CTHT_0027950 RNB domain-containing protein, Chaetomium thermophilum

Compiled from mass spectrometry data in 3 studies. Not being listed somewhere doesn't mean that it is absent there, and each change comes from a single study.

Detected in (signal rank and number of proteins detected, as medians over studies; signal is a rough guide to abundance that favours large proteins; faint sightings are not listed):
  mycelium | #120 of 3700 (1 study)
  cultured cells | #570 of 5000 (1 study)

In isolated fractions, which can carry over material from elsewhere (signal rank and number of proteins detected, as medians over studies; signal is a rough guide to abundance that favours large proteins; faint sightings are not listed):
  cultured cells, high-molecular-weight SEC fractions | #300 of 3000 (1 study)